Title: Mus musculus Alyref2 – Aly/REF export factor 2

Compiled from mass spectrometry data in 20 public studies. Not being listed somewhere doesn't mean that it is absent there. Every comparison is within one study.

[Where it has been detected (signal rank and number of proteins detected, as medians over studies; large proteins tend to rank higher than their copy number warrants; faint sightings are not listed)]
T cells; #200 of 4500 (2 studies, 190 to 220)
granulosa cells; #210 of 3200 (1 study)
Th17 cells; #340 of 3100 (1 study)
tendon; #310 of 2300 (1 study)
plantaris muscle; #130 of 300 (1 study)
hepatocytes; #1600 of 5300 (2 studies, 1000 to 2200)
cortical GFP-negative cells; #1400 of 3200 (1 study)
cortex; #1700 of 4200 (1 study)
BV-2 cells; #2300 of 6100 (2 studies, 420 to 4100)
naive CD4+ T cells; #2100 of 4500 (1 study)
retina; #3200 of 4800 (1 study)

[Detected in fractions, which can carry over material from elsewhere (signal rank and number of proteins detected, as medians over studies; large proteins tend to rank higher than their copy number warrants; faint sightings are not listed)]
embryonic stem cells, chromatin; #740 of 7900 (1 study)

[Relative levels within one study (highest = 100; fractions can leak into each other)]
fractions of neural stem cells: nucleus 100, cytosol 26, whole 23

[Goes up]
brain of C57BL/6J mice; 4 weeks vs 1 week of age: 1.6-fold (n=9)
sorted male germ cells from mouse testis; early pachytene vs zygotene spermatocytes: quantified only in Early pachytene (n=3)
spleen of C57BL/6J mice; 4 weeks vs 1 week of age: 1.8-fold (n=10)

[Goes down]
B cells purified from lymph nodes of adult C57BL/6 mice; anti-CD40 + IL-4 (40 h) vs naive: 2.1-fold (n=3)
B cells purified from lymph nodes of adult C57BL/6 mice; anti-IgM (40 h) vs naive: quantified only in naive (n=3)
primary hepatocytes isolated from liver of adult male C57BL/6NTac mice and 2D-cultured vs liver of adult male C57BL/6NTac mice; 24 h 2D culture of primary hepatocytes vs whole liver: 3-fold (n=8)

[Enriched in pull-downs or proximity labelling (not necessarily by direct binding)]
anti-PROX1 and control IgG chromatin pull-downs from crosslinked nuclear extracts of liver of adult C57BL/6N mice; PROX1 pull-down vs control IgG: quantified only in PROX1 (n=4)

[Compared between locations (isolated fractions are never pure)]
Mus musculus; GFP-positive interneurons vs GFP-negative cells, both from sham mice: 2-fold higher (n=6)
mouse neural stem cells; nucleus vs whole cell input: 4.4-fold higher (n=4)
mouse neural stem cells; nucleus vs cytosol: 3.4-fold higher (n=4)